## Protein disulfide-isomerase A6 (PDIA6) in Macaca fascicularis [A0A2K5X5Z3]

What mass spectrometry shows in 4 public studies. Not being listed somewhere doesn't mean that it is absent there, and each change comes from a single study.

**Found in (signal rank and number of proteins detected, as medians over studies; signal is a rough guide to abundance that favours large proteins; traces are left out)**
- liver; no. 220 of 4300 (1 study)
- spinal cord; no. 740 of 5200 (1 study)
- cerebral cortex; no. 930 of 5300 (1 study)
- sperm; no. 910 of 1500 (1 study)

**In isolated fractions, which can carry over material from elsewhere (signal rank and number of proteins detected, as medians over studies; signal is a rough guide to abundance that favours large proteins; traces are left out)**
- cerebral cortex, synaptosomes; no. 630 of 7900 (1 study)